Chlorocebus sabaeus Sperm-associated antigen 7 (A0A0D9RE86)

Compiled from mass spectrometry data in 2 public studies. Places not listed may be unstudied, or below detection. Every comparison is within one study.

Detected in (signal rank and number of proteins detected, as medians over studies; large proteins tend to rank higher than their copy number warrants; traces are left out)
* Vero E6 cells: rank 2400 of 6100 (1 study)
* Vero E6 cells (Chlorocebus sabaeus with Severe acute respiratory syndrome coronavirus 2): rank 2700 of 6100 (1 study)
* COS-7 cells: rank 4100 of 7900 (1 study)